## Arabidopsis thaliana At5g66720 – Probable protein phosphatase 2C 80

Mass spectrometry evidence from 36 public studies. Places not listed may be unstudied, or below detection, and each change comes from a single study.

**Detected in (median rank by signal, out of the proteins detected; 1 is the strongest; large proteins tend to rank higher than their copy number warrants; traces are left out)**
cultured cells	rank 1500 of 3500 (3 studies, 1500 to 2600)
leaf	rank 1500 of 3100 (4 studies, 860 to 2100)
rosette	rank 1700 of 3800 (3 studies, 1200 to 2800)
seedling	rank 2100 of 4900 (13 studies, middle half 1400 to 2400)
whole plant	rank 2300 of 4600 (4 studies, 2200 to 3900)
shoot	rank 2500 of 5200 (4 studies, 1700 to 3600)
seed	rank 3300 of 7800 (1 study)
root	rank 2900 of 4700 (2 studies)

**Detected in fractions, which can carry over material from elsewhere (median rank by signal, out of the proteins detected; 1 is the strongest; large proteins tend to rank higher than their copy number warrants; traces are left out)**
cell suspension culture, soluble fraction	rank 1300 of 6000 (1 study)

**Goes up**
cold (5 °C, 7 days) at low light vs 20 °C at standard light, both with dexamethasone [leaves of hydroponically grown Arabidopsis thaliana plants carrying dexamethasone-inducible Agrobacterium ipt (DEX:IPT)]: 3.3-fold
72 h vs 48 h after imbibition [seeds of Arabidopsis thaliana Col-0]: 3.9-fold (n=3)
imbibed (48 h) vs after-ripened seeds, monosomal fraction [seeds of Arabidopsis thaliana accession Cvi-0]: 3.1-fold (n=3)
24 h white light vs 0 h (etiolated) [whole seedlings of Arabidopsis thaliana Col-0 grown 3 days in the dark]: 1.8-fold (n=3)
48 h white light vs 0 h (etiolated) [whole seedlings of Arabidopsis thaliana Col-0 grown 3 days in the dark]: 2.1-fold (n=3)
72 h white light vs 0 h (etiolated) [whole seedlings of Arabidopsis thaliana Col-0 grown 3 days in the dark]: 1.9-fold (n=3)
96 h white light vs 0 h (etiolated) [whole seedlings of Arabidopsis thaliana Col-0 grown 3 days in the dark]: 1.9-fold (n=3)

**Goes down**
150 mM NaCl for 2 days vs untreated, in Col-0 [seedlings of Arabidopsis thaliana Col-0]: 1.6-fold (n=3)
nitrogen starvation vs control with nitrogen [Arabidopsis thaliana Col-0 plants]: 2-fold (n=4)
nitrogen starvation vs control with nitrogen, in atg5 knockout [Arabidopsis thaliana plants]: 2.3-fold (n=4)
carbon starvation vs control with carbon, in atg7 knockout [Arabidopsis thaliana plants]: 2.1-fold (n=4)
nitrogen starvation vs control with nitrogen, in atg7 knockout [Arabidopsis thaliana plants]: 2.3-fold (n=4)
carbon starvation vs control with carbon, in atg8 nine-gene mutant [Arabidopsis thaliana plants]: 1.9-fold (n=4)

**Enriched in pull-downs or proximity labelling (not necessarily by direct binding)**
MTF BirA mitochondrial pull-down vs wild-type control pull-down [streptavidin pull-downs of mitochondria from Arabidopsis thaliana root cell cultures]: 2.4-fold (n=3)
mRACE pull-down of MTF-labelled mitochondria vs wild-type negative control, root cultures [mRACE affinity purifications from Arabidopsis thaliana root cultures]: 4.3-fold (n=3)
TurboID-ROP6 pull-down vs TurboID-YFP alone, both mock-treated [streptavidin pull-downs from 7-day-old Arabidopsis thaliana seedlings expressing TurboID-Venus-ROP6 vs streptavidin pull-downs from 7-day-old Arabidopsis thaliana seedlings expressing TurboID-YFP]: quantified only in ROP6 mock (n=3)